Title: Proteome of the industrial bioethanol yeast JP1 growing exponentially on glucose in aerobic batch bioreactors (1 to 397 of 1588)

JP1 is a Saccharomyces cerevisiae strain isolated from a sugarcane fuel-ethanol plant in northeastern Brazil. It was grown aerobically in pH-controlled batch bioreactors on a defined medium with glucose as the sole carbon source and urea as the nitrogen source. Whole cells were collected during exponential growth and their proteins measured by label-free shotgun mass spectrometry. Like some other non-laboratory strains, JP1 grows faster on sucrose than on glucose.

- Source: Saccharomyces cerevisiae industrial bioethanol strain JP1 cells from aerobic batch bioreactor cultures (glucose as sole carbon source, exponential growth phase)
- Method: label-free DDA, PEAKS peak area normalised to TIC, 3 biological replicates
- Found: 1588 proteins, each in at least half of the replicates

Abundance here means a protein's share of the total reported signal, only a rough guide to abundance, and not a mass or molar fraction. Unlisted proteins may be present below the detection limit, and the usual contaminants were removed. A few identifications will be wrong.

1. TEF1 Elongation factor 1-alpha	63000 ppm
2. MET6 5-methyltetrahydropteroyltriglutamate--homocysteine methyltransferase	41000 ppm
3. ENO2 Enolase 2	36000 ppm
4. CDC19 Pyruvate kinase 1	33000 ppm
5. PGK1 Phosphoglycerate kinase	30000 ppm
6. PDC1 Pyruvate decarboxylase isozyme 1	29000 ppm
7. FBA1 Fructose-bisphosphate aldolase	20000 ppm
8. GPM1 Phosphoglycerate mutase 1	17000 ppm
9. EFT1 Elongation factor 2	16000 ppm
10. SHM2 Serine hydroxymethyltransferase, cytosolic	14000 ppm
11. TDH3 Glyceraldehyde-3-phosphate dehydrogenase 3	13000 ppm
12. ILV5 Ketol-acid reductoisomerase, mitochondrial	12000 ppm
13. RPS4B Small ribosomal subunit protein eS4B	11000 ppm
14. MET17 Homocysteine/cysteine synthase	11000 ppm
15. RPS0B Small ribosomal subunit protein uS2B	11000 ppm
16. RPS18B Small ribosomal subunit protein uS13B	11000 ppm
17. AHP1 Peroxiredoxin AHP1	10000 ppm
18. YEF3 Elongation factor 3A	10000 ppm
19. RPS8B Small ribosomal subunit protein eS8B	10000 ppm
20. RPS9B Small ribosomal subunit protein uS4B	9700 ppm
21. RPL2B Large ribosomal subunit protein uL2B	9100 ppm
22. ADH1 Alcohol dehydrogenase 1	8700 ppm
23. RPL3 Large ribosomal subunit protein uL3	8400 ppm
24. RPS3 Small ribosomal subunit protein uS3	8400 ppm
25. ASC1 Small ribosomal subunit protein RACK1	8200 ppm
26. RPL27A Large ribosomal subunit protein eL27A	8000 ppm
27. RPS2 Small ribosomal subunit protein uS5	7700 ppm
28. RPL28 Large ribosomal subunit protein uL15	7300 ppm
29. RPS24B Small ribosomal subunit protein eS24B	6700 ppm
30. RPS5 Small ribosomal subunit protein uS7	6600 ppm
31. TKL1 Transketolase 1	6400 ppm
32. GND1 6-phosphogluconate dehydrogenase, decarboxylating 1	6400 ppm
33. RPL10 Large ribosomal subunit protein uL16	5900 ppm
34. RPS17B Small ribosomal subunit protein eS17B	5900 ppm
35. RPS13 Small ribosomal subunit protein uS15	5700 ppm
36. RPL1A Large ribosomal subunit protein uL1A	5600 ppm
37. RPP0 Large ribosomal subunit protein uL10	5600 ppm
38. RPL19B Large ribosomal subunit protein eL19	5500 ppm
39. RPS16B Small ribosomal subunit protein uS9B	5400 ppm
40. SAH1 Adenosylhomocysteinase	5400 ppm
41. RPL23B Large ribosomal subunit protein uL14B	5300 ppm
42. ACO1 Aconitate hydratase, mitochondrial	5200 ppm
43. GDH1 NADP-specific glutamate dehydrogenase 1	5200 ppm
44. ATP2 ATP synthase subunit beta, mitochondrial	5100 ppm
45. ACT1 Actin	5100 ppm
46. IPP1 Inorganic pyrophosphatase	4900 ppm
47. DLD3 D-2-hydroxyglutarate--pyruvate transhydrogenase DLD3	4600 ppm
48. RPS6B Small ribosomal subunit protein eS6B	4500 ppm
49. SOD1 Superoxide dismutase [Cu-Zn]	4400 ppm
50. URA2 Multifunctional protein URA2	4400 ppm
51. FAS1 Fatty acid synthase subunit beta	4400 ppm
52. EFB1 Elongation factor 1-beta	4400 ppm
53. RPL20B Large ribosomal subunit protein eL20B	4000 ppm
54. RPS11B Small ribosomal subunit protein uS17B	4000 ppm
55. RPL32 Large ribosomal subunit protein eL32	3900 ppm
56. CPR1 Peptidyl-prolyl cis-trans isomerase	3800 ppm
57. ACC1 Acetyl-CoA carboxylase	3700 ppm
58. PGI1 Glucose-6-phosphate isomerase	3700 ppm
59. RPS22A Small ribosomal subunit protein uS8A	3600 ppm
60. PET9 ADP,ATP carrier protein 2	3600 ppm
61. MET5 Sulfite reductase [NADPH] subunit beta	3600 ppm
62. FAS2 Fatty acid synthase subunit alpha	3600 ppm
63. RPL39 Large ribosomal subunit protein eL39	3500 ppm
64. TSA1 Peroxiredoxin TSA1	3400 ppm
65. RPL11B Large ribosomal subunit protein uL5B	3400 ppm
66. RPS15 Small ribosomal subunit protein uS19	3300 ppm
67. RPL38 Large ribosomal subunit protein eL38	3300 ppm
68. ACH1 Acetyl-CoA hydrolase	3300 ppm
69. HYP2 Eukaryotic translation initiation factor 5A-1	3200 ppm
70. RPL35B Large ribosomal subunit protein uL29B	3200 ppm
71. RPS12 Small ribosomal subunit protein eS12	3200 ppm
72. RPS31 Ubiquitin-ribosomal protein eS31 fusion protein	3200 ppm
73. ALD6 Magnesium-activated aldehyde dehydrogenase, cytosolic	3100 ppm
74. RPL31A Large ribosomal subunit protein eL31A	3100 ppm
75. TIF1 ATP-dependent RNA helicase eIF4A	3000 ppm
76. RPS10A Small ribosomal subunit protein eS10A	2900 ppm
77. ATP1 ATP synthase subunit alpha, mitochondrial	2900 ppm
78. SAM2 S-adenosylmethionine synthase 2	2900 ppm
79. HXK2 Hexokinase-2	2900 ppm
80. ADK1 Adenylate kinase	2900 ppm
81. SSC1 Import motor subunit, mitochondrial	2900 ppm
82. RPL12B Large ribosomal subunit protein uL11B	2800 ppm
83. PAB1 Polyadenylate-binding protein, cytoplasmic and nuclear	2800 ppm
84. TEF4 Elongation factor 1-gamma 2	2600 ppm
85. SSE1 Heat shock protein homolog SSE1	2600 ppm
86. RPS14A Small ribosomal subunit protein uS11A	2500 ppm
87. MIR1 Mitochondrial phosphate carrier protein	2500 ppm
88. RPS20 Small ribosomal subunit protein uS10	2500 ppm
89. RPS27A Small ribosomal subunit protein eS27A	2400 ppm
90. RPL5 Large ribosomal subunit protein uL18	2300 ppm
91. SSA2 Heat shock protein SSA2	2300 ppm
92. ADE17 Bifunctional purine biosynthesis protein ADE17	2300 ppm
93. MET3 Sulfate adenylyltransferase	2300 ppm
94. TAL1 Transaldolase	2300 ppm
95. RPL43A Large ribosomal subunit protein eL43A	2200 ppm
96. RPL26B Large ribosomal subunit protein uL24B	2100 ppm
97. RPS26B Small ribosomal subunit protein eS26B	2100 ppm
98. RPL30 Large ribosomal subunit protein eL30	2100 ppm
99. RPL15B Large ribosomal subunit protein eL15B	2100 ppm
100. ILV3 Dihydroxy-acid dehydratase, mitochondrial	2100 ppm
101. HSP60 Heat shock protein 60, mitochondrial	2000 ppm
102. ARO1 Pentafunctional AROM polypeptide	2000 ppm
103. RPS7A Small ribosomal subunit protein eS7A	2000 ppm
104. RPL16B Large ribosomal subunit protein uL13B	2000 ppm
105. ADH2 Alcohol dehydrogenase 2	2000 ppm
106. RPL18A Large ribosomal subunit protein eL18A	2000 ppm
107. CIT1 Citrate synthase, mitochondrial	1900 ppm
108. ADE3 C-1-tetrahydrofolate synthase, cytoplasmic	1800 ppm
109. PSA1 Mannose-1-phosphate guanyltransferase	1700 ppm
110. ADE57 Bifunctional purine biosynthetic protein ADE5,7	1700 ppm
111. HTB1 Histone H2B.1	1700 ppm
112. ADE6 Phosphoribosylformylglycinamidine synthase	1600 ppm
113. RPS19A Small ribosomal subunit protein eS19A	1600 ppm
114. GUA1 GMP synthase [glutamine-hydrolyzing]	1600 ppm
115. QCR2 Cytochrome b-c1 complex subunit 2, mitochondrial	1600 ppm
116. LYS9 Saccharopine dehydrogenase [NADP(+), L-glutamate-forming]	1600 ppm
117. OLA1 Obg-like ATPase 1	1600 ppm
118. GUS1 Glutamate--tRNA ligase, cytoplasmic	1600 ppm
119. CYS4 Cystathionine beta-synthase	1600 ppm
120. POR1 Non-selective voltage-gated ion channel 1	1500 ppm
121. PFK1 ATP-dependent 6-phosphofructokinase subunit alpha	1500 ppm
122. TDH2 Glyceraldehyde-3-phosphate dehydrogenase 2	1500 ppm
123. SSB1 Ribosome-associated molecular chaperone SSB1	1500 ppm
124. VMA1 V-type proton ATPase catalytic subunit A	1500 ppm
125. RPL6A Large ribosomal subunit protein eL6A	1500 ppm
126. ARG1 Argininosuccinate synthase	1500 ppm
127. ADO1 Adenosine kinase	1500 ppm
128. HOM6 Homoserine dehydrogenase	1500 ppm
129. CYS3 Cystathionine gamma-lyase	1400 ppm
130. RPS30A Small ribosomal subunit protein eS30A	1400 ppm
131. SEC53 Phosphomannomutase	1400 ppm
132. LEU1 3-isopropylmalate dehydratase	1400 ppm
133. ACS2 Acetyl-coenzyme A synthetase 2	1400 ppm
134. KRS1 Lysine--tRNA ligase, cytoplasmic	1300 ppm
135. ILV2 Acetolactate synthase catalytic subunit, mitochondrial	1300 ppm
136. TMA19 Translationally-controlled tumor protein homolog	1300 ppm
137. FPR1 FK506-binding protein 1	1300 ppm
138. GSP1 GTP-binding nuclear protein GSP1/CNR1	1300 ppm
139. GPP1 Glycerol-1-phosphate phosphohydrolase 1	1300 ppm
140. STM1 Suppressor protein STM1	1300 ppm
141. NHP2 H/ACA ribonucleoprotein complex subunit NHP2	1300 ppm
142. RPL37A Large ribosomal subunit protein eL37A	1300 ppm
143. SES1 Serine--tRNA ligase, cytoplasmic	1300 ppm
144. HOM2 Aspartate-semialdehyde dehydrogenase	1200 ppm
145. NOP56 Nucleolar protein 56	1200 ppm
146. CPA2 Carbamoyl phosphate synthase arginine-specific large chain	1200 ppm
147. GLN1 Glutamine synthetase	1200 ppm
148. RPS25A Small ribosomal subunit protein eS25A	1200 ppm
149. GRS1 Glycine--tRNA ligase 1, mitochondrial	1200 ppm
150. HSC82 ATP-dependent molecular chaperone HSC82	1200 ppm
151. VMA2 V-type proton ATPase subunit B	1200 ppm
152. HHF1 Histone H4	1200 ppm
153. CPS1 Carboxypeptidase S	1100 ppm
154. MET10 Sulfite reductase [NADPH] flavoprotein component	1100 ppm
155. ALA1 Alanine--tRNA ligase, mitochondrial	1100 ppm
156. ILS1 Isoleucine--tRNA ligase, cytoplasmic	1100 ppm
157. ALD4 Potassium-activated aldehyde dehydrogenase, mitochondrial	1100 ppm
158. RPS23A Small ribosomal subunit protein uS12A	1100 ppm
159. YHR020W Putative proline--tRNA ligase YHR020W	1000 ppm
160. NSR1 Nuclear localization sequence-binding protein	1000 ppm
161. TPI1 Triosephosphate isomerase	1000 ppm
162. PDA1 Pyruvate dehydrogenase E1 component subunit alpha, mitochondrial	1000 ppm
163. COR1 Cytochrome b-c1 complex subunit 1, mitochondrial	1000 ppm
164. ACO2 Homocitrate dehydratase, mitochondrial	1000 ppm
165. LYS12 Homoisocitrate dehydrogenase, mitochondrial	1000 ppm
166. TRP5 Tryptophan synthase	1000 ppm
167. MCR1 NADH-cytochrome b5 reductase 2	1000 ppm
168. RPL17A Large ribosomal subunit protein uL22A	1000 ppm
169. RPP1B Large ribosomal subunit protein P1B	990 ppm
170. NOP1 rRNA 2'-O-methyltransferase fibrillarin	990 ppm
171. RPL6B Large ribosomal subunit protein eL6B	980 ppm
172. ARO4 Phospho-2-dehydro-3-deoxyheptonate aldolase, tyrosine-inhibited	970 ppm
173. MDH1 Malate dehydrogenase, mitochondrial	970 ppm
174. EGD2 Nascent polypeptide-associated complex subunit alpha	970 ppm
175. SPE3 Spermidine synthase SPE3	960 ppm
176. HXK1 Hexokinase-1	960 ppm
177. DED81 Asparagine--tRNA ligase, cytoplasmic	960 ppm
178. PFK2 ATP-dependent 6-phosphofructokinase subunit beta	950 ppm
179. ERG10 Acetyl-CoA acetyltransferase	930 ppm
180. ARO8 Aromatic/aminoadipate aminotransferase 1	930 ppm
181. PMA1 Plasma membrane ATPase 1	920 ppm
182. IDP1 Isocitrate dehydrogenase [NADP], mitochondrial	910 ppm
183. DPS1 Aspartate--tRNA ligase, cytoplasmic	910 ppm
184. SSZ1 Ribosome-associated complex subunit SSZ1	910 ppm
185. HIS4 Histidine biosynthesis trifunctional protein	900 ppm
186. ARG3 Ornithine carbamoyltransferase	890 ppm
187. MET13 Methylenetetrahydrofolate reductase 2	860 ppm
188. BAT1 Branched-chain-amino-acid aminotransferase, mitochondrial	860 ppm
189. LYS20 Homocitrate synthase, cytosolic isozyme	860 ppm
190. MLS1 Malate synthase 1	850 ppm
191. KAP123 Importin subunit beta-4	850 ppm
192. CDC60 Leucine--tRNA ligase, cytoplasmic	850 ppm
193. VAS1 Valine--tRNA ligase, mitochondrial	830 ppm
194. COX4 Cytochrome c oxidase subunit 4, mitochondrial	830 ppm
195. KGD1 2-oxoglutarate dehydrogenase, mitochondrial	810 ppm
196. GCD11 Eukaryotic translation initiation factor 2 subunit gamma	810 ppm
197. ADE13 Adenylosuccinate lyase	800 ppm
198. THS1 Threonine--tRNA ligase, cytoplasmic	790 ppm
199. GCV3 Glycine cleavage system H protein, mitochondrial	790 ppm
200. DED1 ATP-dependent RNA helicase DED1	780 ppm
201. RPL14B Large ribosomal subunit protein eL14B	780 ppm
202. ADE12 Adenylosuccinate synthetase	770 ppm
203. ATP3 ATP synthase subunit gamma, mitochondrial	770 ppm
204. RPL17B Large ribosomal subunit protein uL22B	760 ppm
205. SCP160 Protein SCP160	760 ppm
206. WTM1 Transcriptional modulator WTM1	750 ppm
207. TUF1 Elongation factor Tu, mitochondrial	750 ppm
208. SAM1 S-adenosylmethionine synthase 1	740 ppm
209. RPL33A Large ribosomal subunit protein eL33A	740 ppm
210. CYC1 Cytochrome c isoform 1	740 ppm
211. DLD1 D-lactate dehydrogenase [cytochrome] 1, mitochondrial	740 ppm
212. ASN1 Asparagine synthetase [glutamine-hydrolyzing] 1	730 ppm
213. ARG5,6 Protein ARG5,6, mitochondrial	730 ppm
214. HTA2 Histone H2A.2	720 ppm
215. GIS2 Zinc finger protein GIS2	720 ppm
216. RPS1B Small ribosomal subunit protein eS1B	710 ppm
217. ARC1 tRNA-aminoacylation cofactor ARC1	700 ppm
218. FRS1 Phenylalanine--tRNA ligase beta subunit	700 ppm
219. RPP2A Large ribosomal subunit protein P2A	690 ppm
220. KAR2 Endoplasmic reticulum chaperone BiP	690 ppm
221. RPS21B Small ribosomal subunit protein eS21B	690 ppm
222. RPS29B Small ribosomal subunit protein uS14B	680 ppm
223. RPL34A Large ribosomal subunit protein eL34A	680 ppm
224. COX12 Cytochrome c oxidase subunit 12, mitochondrial	680 ppm
225. RPG1 Eukaryotic translation initiation factor 3 subunit A	670 ppm
226. ZWF1 Glucose-6-phosphate 1-dehydrogenase	660 ppm
227. RPL8A Large ribosomal subunit protein eL8A	660 ppm
228. PRT1 Eukaryotic translation initiation factor 3 subunit B	660 ppm
229. FRS2 Phenylalanine--tRNA ligase alpha subunit	650 ppm
230. CYB2 L-lactate dehydrogenase (cytochrome)	650 ppm
231. ADE4 Amidophosphoribosyltransferase	640 ppm
232. THR4 Threonine synthase	620 ppm
233. LEU2 3-isopropylmalate dehydrogenase	600 ppm
234. ILV6 Acetolactate synthase small subunit, mitochondrial	590 ppm
235. ECM33 Cell wall protein ECM33	590 ppm
236. MAE1 NAD-dependent malic enzyme, mitochondrial	590 ppm
237. LPD1 Dihydrolipoyl dehydrogenase, mitochondrial	580 ppm
238. CDC48 Cell division control protein 48	580 ppm
239. RPS21A Small ribosomal subunit protein eS21A	580 ppm
240. AAT2 Aspartate aminotransferase, cytoplasmic	580 ppm
241. RPS1A Small ribosomal subunit protein eS1A	570 ppm
242. IDH1 Isocitrate dehydrogenase [NAD] subunit 1, mitochondrial	570 ppm
243. ADE16 Bifunctional purine biosynthesis protein ADE16	560 ppm
244. SUB2 ATP-dependent RNA helicase SUB2	550 ppm
245. APA1 Protein APA1	550 ppm
246. GLT1 Glutamate synthase [NADH]	540 ppm
247. RPL16A Large ribosomal subunit protein uL13A	540 ppm
248. RPL15A Large ribosomal subunit protein eL15A	530 ppm
249. COX13 Cytochrome c oxidase subunit 13, mitochondrial	530 ppm
250. HIS1 ATP phosphoribosyltransferase	520 ppm
251. ADE2 Phosphoribosylaminoimidazole carboxylase	520 ppm
252. PHO88 SRP-independent targeting protein 3	510 ppm
253. ZUO1 Zuotin	510 ppm
254. DUR1,2 Urea amidolyase	510 ppm
255. MET14 Adenylyl-sulfate kinase	510 ppm
256. PYC1 Pyruvate carboxylase 1	510 ppm
257. RPS7B Small ribosomal subunit protein eS7B	510 ppm
258. SER1 Phosphoserine aminotransferase	510 ppm
259. GCV2 Glycine dehydrogenase (decarboxylating), mitochondrial	500 ppm
260. YDR341C Arginine--tRNA ligase, cytoplasmic	490 ppm
261. LYS1 Saccharopine dehydrogenase [NAD(+), L-lysine-forming]	490 ppm
262. ACB1 Acyl-CoA-binding protein	480 ppm
263. YMR315W Uncharacterized protein YMR315W	480 ppm
264. ASN2 Asparagine synthetase [glutamine-hydrolyzing] 2	480 ppm
265. RPL8B Large ribosomal subunit protein eL8B	480 ppm
266. ERG6 Sterol 24-C-methyltransferase ERG6	470 ppm
267. YRB1 Ran-specific GTPase-activating protein 1	470 ppm
268. RPP2B Large ribosomal subunit protein P2B	470 ppm
269. CPA1 Carbamoyl phosphate synthase arginine-specific small chain	470 ppm
270. RPL25 Large ribosomal subunit protein uL23	470 ppm
271. YHM2 Citrate/oxoglutarate carrier protein	470 ppm
272. FKS1 1,3-beta-glucan synthase component FKS1	460 ppm
273. MMF1 Protein MMF1, mitochondrial	460 ppm
274. CYT1 Cytochrome c1, heme protein, mitochondrial	450 ppm
275. MES1 Methionine--tRNA ligase, cytoplasmic	450 ppm
276. RNR4 Ribonucleoside-diphosphate reductase small chain 2	450 ppm
277. RPL21A Large ribosomal subunit protein eL21A	450 ppm
278. RPS29A Small ribosomal subunit protein uS14A	450 ppm
279. RPL4A Large ribosomal subunit protein uL4A	440 ppm
280. SNU13 13 kDa ribonucleoprotein-associated protein	440 ppm
281. ILV1 Threonine dehydratase, mitochondrial	430 ppm
282. CAM1 Elongation factor 1-gamma 1	430 ppm
283. HOM3 Aspartokinase	420 ppm
284. ZEO1 Protein ZEO1	420 ppm
285. NCE103 Carbonic anhydrase	420 ppm
286. NIP1 Eukaryotic translation initiation factor 3 subunit C	420 ppm
287. LYS2 L-2-aminoadipate reductase	410 ppm
288. ADE1 Phosphoribosylaminoimidazole-succinocarboxamide synthase	410 ppm
289. URA7 CTP synthase 1	410 ppm
290. TIM9 Mitochondrial import inner membrane translocase subunit TIM9	410 ppm
291. SDH1 Succinate dehydrogenase [ubiquinone] flavoprotein subunit, mitochondrial	410 ppm
292. FUM1 Fumarate hydratase, mitochondrial	410 ppm
293. SUP45 Eukaryotic peptide chain release factor subunit 1	410 ppm
294. ATP7 ATP synthase subunit d, mitochondrial	400 ppm
295. YMR226C NADP-dependent 3-hydroxy acid dehydrogenase	400 ppm
296. TRR1 Thioredoxin reductase 1	400 ppm
297. PIL1 Sphingolipid long chain base-responsive protein PIL1	400 ppm
298. LIA1 Deoxyhypusine hydroxylase	400 ppm
299. SOL3 6-phosphogluconolactonase 3	400 ppm
300. SGT2 Small glutamine-rich tetratricopeptide repeat-containing protein 2	390 ppm
301. NOP58 Nucleolar protein 58	380 ppm
302. DBP2 ATP-dependent RNA helicase DBP2	380 ppm
303. PDB1 Pyruvate dehydrogenase E1 component subunit beta, mitochondrial	380 ppm
304. OM45 Mitochondrial outer membrane protein OM45	380 ppm
305. SUP35 Eukaryotic peptide chain release factor GTP-binding subunit	380 ppm
306. FUN12 Eukaryotic translation initiation factor 5B	370 ppm
307. COX5A Cytochrome c oxidase subunit 5A, mitochondrial	370 ppm
308. ICL1 Isocitrate lyase	370 ppm
309. DPM1 Dolichol-phosphate mannosyltransferase	370 ppm
310. RPA135 DNA-directed RNA polymerase I subunit RPA135	370 ppm
311. ERG13 Hydroxymethylglutaryl-CoA synthase	370 ppm
312. IMD3 Inosine-5'-monophosphate dehydrogenase 3	370 ppm
313. GLN4 Glutamine--tRNA ligase	360 ppm
314. HPT1 Hypoxanthine-guanine phosphoribosyltransferase	360 ppm
315. QCR7 Cytochrome b-c1 complex subunit 7, mitochondrial	360 ppm
316. ACS1 Acetyl-coenzyme A synthetase 1	360 ppm
317. TYS1 Tyrosine--tRNA ligase, cytoplasmic	360 ppm
318. SEC14 SEC14 cytosolic factor	350 ppm
319. CLU1 Clustered mitochondria protein 1	350 ppm
320. SER3 D-3-phosphoglycerate dehydrogenase 1	350 ppm
321. SHM1 Serine hydroxymethyltransferase, mitochondrial	350 ppm
322. ATP14 ATP synthase subunit H, mitochondrial	350 ppm
323. ARG8 Acetylornithine aminotransferase, mitochondrial	350 ppm
324. COF1 Cofilin	350 ppm
325. DAL7 Malate synthase 2	340 ppm
326. NIT1 Putative nitrilase-like protein NIT1	340 ppm
327. IDH2 Isocitrate dehydrogenase [NAD] subunit 2, mitochondrial	340 ppm
328. ARG4 Argininosuccinate lyase	340 ppm
329. ARO2 Chorismate synthase ARO2	340 ppm
330. ARB1 ABC transporter ATP-binding protein ARB1	340 ppm
331. RNR2 Ribonucleoside-diphosphate reductase small chain 1	330 ppm
332. ATP20 ATP synthase subunit g, mitochondrial	330 ppm
333. EXG1 Glucan 1,3-beta-glucosidase I/II	330 ppm
334. SEC23 Protein transport protein SEC23	330 ppm
335. MAP1 Methionine aminopeptidase 1	320 ppm
336. RPL22A Large ribosomal subunit protein eL22A	320 ppm
337. NDI1 Rotenone-insensitive NADH-ubiquinone oxidoreductase, mitochondrial	320 ppm
338. THR1 Homoserine kinase	320 ppm
339. LSC1 Succinate--CoA ligase [ADP-forming] subunit alpha, mitochondrial	310 ppm
340. TIF3 Eukaryotic translation initiation factor 4B	310 ppm
341. PCK1 Phosphoenolpyruvate carboxykinase (ATP)	300 ppm
342. RRP5 rRNA biogenesis protein RRP5	300 ppm
343. SSB2 Ribosome-associated molecular chaperone SSB2	300 ppm
344. SOD2 Superoxide dismutase [Mn], mitochondrial	290 ppm
345. PDI1 Protein disulfide-isomerase	290 ppm
346. COX2 Cytochrome c oxidase subunit 2	290 ppm
347. BFR1 Nuclear segregation protein BFR1	290 ppm
348. SUI2 Eukaryotic translation initiation factor 2 subunit alpha	290 ppm
349. TIF34 Eukaryotic translation initiation factor 3 subunit I	280 ppm
350. HTS1 Histidine--tRNA ligase, mitochondrial	280 ppm
351. YGR054W Eukaryotic translation initiation factor 2A	280 ppm
352. ADH6 NADP-dependent alcohol dehydrogenase 6	280 ppm
353. RLI1 Translation initiation factor RLI1	280 ppm
354. LYS21 Homocitrate synthase, mitochondrial	280 ppm
355. CSS1 Secreted protein CSS1	280 ppm
356. PUB1 Nuclear and cytoplasmic polyadenylated RNA-binding protein PUB1	270 ppm
357. ARX1 Probable metalloprotease ARX1	270 ppm
358. CPR3 Peptidyl-prolyl cis-trans isomerase C, mitochondrial	270 ppm
359. LYS4 Homoaconitase, mitochondrial	270 ppm
360. HHT1 Histone H3	270 ppm
361. APE3 Aminopeptidase Y	270 ppm
362. ARG7 Arginine biosynthesis bifunctional protein ArgJ, mitochondrial	270 ppm
363. STI1 Heat shock protein STI1	270 ppm
364. FET3 Iron transport multicopper oxidase FET3	270 ppm
365. TIF5 Eukaryotic translation initiation factor 5	270 ppm
366. SFB2 SED5-binding protein 2	260 ppm
367. ATP5 ATP synthase subunit 5, mitochondrial	260 ppm
368. COX7 Cytochrome c oxidase subunit 7, mitochondrial	260 ppm
369. SAR1 Small COPII coat GTPase SAR1	260 ppm
370. UBP6 Ubiquitin carboxyl-terminal hydrolase 6	260 ppm
371. HIS7 Imidazole glycerol phosphate synthase hisHF	260 ppm
372. MET22 3'(2'),5'-bisphosphate nucleotidase	250 ppm
373. NTF2 Nuclear transport factor 2	250 ppm
374. EGD1 Nascent polypeptide-associated complex subunit beta-1	250 ppm
375. RPL37B Large ribosomal subunit protein eL37B	250 ppm
376. NEW1 [NU+] prion formation protein 1	250 ppm
377. RTN1 Reticulon-like protein 1	250 ppm
378. FAA1 Long-chain-fatty-acid--CoA ligase 1	250 ppm
379. UGP1 UTP--glucose-1-phosphate uridylyltransferase	250 ppm
380. LAT1 Dihydrolipoyllysine-residue acetyltransferase component of pyruvate dehydrogenase complex, mitochondrial	250 ppm
381. CHC1 Clathrin heavy chain	250 ppm
382. UTR2 Congo red hypersensitive protein 2	240 ppm
383. URA3 Orotidine 5'-phosphate decarboxylase	240 ppm
384. NPL3 Serine/arginine (SR)-type shuttling mRNA binding protein NPL3	240 ppm
385. ERG20 Farnesyl pyrophosphate synthase	240 ppm
386. PMI40 Mannose-6-phosphate isomerase	240 ppm
387. SER33 D-3-phosphoglycerate dehydrogenase 2	240 ppm
388. SUI3 Eukaryotic translation initiation factor 2 subunit beta	240 ppm
389. GLY1 Low specificity L-threonine aldolase	240 ppm
390. CCT8 T-complex protein 1 subunit theta	240 ppm
391. NOG1 Nucleolar GTP-binding protein 1	230 ppm
392. ALO1 D-arabinono-1,4-lactone oxidase	230 ppm
393. SUI1 Eukaryotic translation initiation factor eIF-1	230 ppm
394. COX6 Cytochrome c oxidase subunit 6, mitochondrial	230 ppm
395. BDH1 (R,R)-butanediol dehydrogenase	230 ppm
396. NOP7 Pescadillo homolog	230 ppm
397. TIF35 Eukaryotic translation initiation factor 3 subunit G	230 ppm

Elongation factor TEF1, the methionine synthase MET6 and glycolytic enzymes lead the list, with cytosolic ribosomal proteins heavily represented among the most abundant proteins. Amino-acid biosynthesis enzymes such as ILV5, GDH1 and SHM2 are also high, reflecting growth on a minimal medium. Matching was done against the S288C reference proteome, so strain-specific protein variants may be missed.